**Fructose-bisphosphate aldolase (ALDOA) in Bos taurus**

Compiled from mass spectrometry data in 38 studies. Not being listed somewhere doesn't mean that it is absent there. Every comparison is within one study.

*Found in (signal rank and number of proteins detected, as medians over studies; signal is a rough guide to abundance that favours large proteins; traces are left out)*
  longissimus thoracis muscle	no. 5 of 600 (1 study)
  skeletal muscle	no. 8 of 580 (2 studies, 5 to 12)
  cumulus cells	no. 21 of 2100 (1 study)
  anterior pituitary	no. 32 of 3800 (1 study)
  endometrial epithelial cells	no. 37 of 1700 (1 study)
  MDBK cells	no. 54 of 3100 (1 study)
  MDBK cells (Bos taurus with Caprine alphaherpesvirus 1)	no. 54 of 3100 (1 study)
  foodcrust	no. 20 of 230 (1 study)
  cerebral cortex	no. 47 of 1200 (1 study)
  arcuate nucleus	no. 89 of 4300 (1 study)
  milk somatic cells	no. 53 of 1500 (1 study)
  corpus luteum	no. 58 of 1700 (1 study)
  granulosa cells	no. 94 of 4100 (1 study)
  sperm	no. 72 of 1700 (3 studies, 28 to 82)
  vitreous humor	no. 60 of 1200 (1 study)
  rumen epithelium	no. 130 of 3000 (1 study)
  submandibular gland	no. 130 of 3100 (1 study)
  kidney	no. 180 of 5200 (1 study)
  testis	no. 200 of 4400 (1 study)
  myoblasts	no. 220 of 4800 (1 study)
  milk	no. 68 of 410 (1 study)
  blastocyst	no. 170 of 2200 (2 studies, 60 to 270)
  milk (Bos mutus with Bos taurus)	no. 78 of 410 (1 study)
  oocytes	no. 180 of 700 (2 studies, 43 to 310)
  embryo	no. 440 of 1700 (1 study)
  8-12 cell embryo	no. 440 of 1600 (1 study)
  4-6 cell embryo	no. 480 of 1600 (1 study)
  Brie cheese (microbial community with Bos taurus)	no. 800 of 1400 (1 study)

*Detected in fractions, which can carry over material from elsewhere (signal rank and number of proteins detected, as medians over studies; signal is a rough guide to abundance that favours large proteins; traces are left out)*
  endometrium, decellularized extracellular matrix	no. 55 of 1900 (1 study)
  rod outer segments, membranes	no. 80 of 2900 (1 study)
  ovarian medulla, decellularized extracellular matrix	no. 75 of 2200 (1 study)
  BL20 cells, extracellular vesicles (Bos taurus with Theileria annulata)	no. 47 of 810 (1 study)
  oviduct, decellularized extracellular matrix	no. 90 of 2500 (1 study)
  bone, guanidine HCl extract	no. 52 of 620 (1 study)
  ovarian cortex, decellularized extracellular matrix	no. 99 of 1900 (1 study)
  lens cortex, insoluble fraction	no. 82 of 1200 (1 study)
  lens cortex, soluble fraction	no. 65 of 710 (1 study)
  bone, hydroxylamine extract	no. 54 of 410 (1 study)
  articular cartilage, culture medium	no. 77 of 470 (1 study)
  seminal plasma, extracellular vesicles	no. 160 of 1800 (1 study)
  uterine fluid, extracellular vesicles	no. 280 of 1600 (2 studies)
  heart, mitochondria	no. 440 of 3500 (1 study)

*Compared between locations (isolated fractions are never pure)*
  outer cortex region 2 vs inner cortex, in insoluble fraction of lens cortex fiber cells from bovine lenses: 2.1× lower (n=4)